## unc-23 (BAG domain-containing protein) in Caenorhabditis elegans

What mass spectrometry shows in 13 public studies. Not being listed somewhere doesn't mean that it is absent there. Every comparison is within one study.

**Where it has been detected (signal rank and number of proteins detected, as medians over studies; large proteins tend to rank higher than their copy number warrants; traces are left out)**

young adult	rank 2000 of 5200 (2 studies)
whole organism	rank 2200 of 4800 (4 studies, 2100 to 2300)
whole animal	rank 2700 of 5000 (3 studies, 2000 to 2900)
whole body	rank 3100 of 5100 (3 studies, 2600 to 3300)

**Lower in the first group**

L3 larvae (exiting dauer) vs dauer larvae — whole daf-2(e1370) mutant Caenorhabditis elegans larvae — quantified only in dauer (n=3)